Plasmodium falciparum PF3D7_1405100 (GTPase-activating protein, putative) [Q8IM43]

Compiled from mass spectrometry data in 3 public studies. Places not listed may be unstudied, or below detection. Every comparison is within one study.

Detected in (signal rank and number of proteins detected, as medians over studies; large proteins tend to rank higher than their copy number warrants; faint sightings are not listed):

* cultured cells | #2100 of 3800 (2 studies, 2000 to 2200)
* gametocytes | #2300 of 4300 (1 study)

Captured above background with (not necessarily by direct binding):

* rapalog vs no rapalog (C-terminal miniTurbo) [streptavidin pull-downs from asynchronous blood-stage Plasmodium falciparum parasites with endogenously tagged AP1 mu subunit and C-terminally fused miniTurbo]: 4.5-fold (n=2)
* rapalog vs no rapalog (N-terminal miniTurbo) [streptavidin pull-downs from asynchronous blood-stage Plasmodium falciparum parasites with endogenously tagged AP1 mu subunit and N-terminally fused miniTurbo]: 7.2-fold (n=2)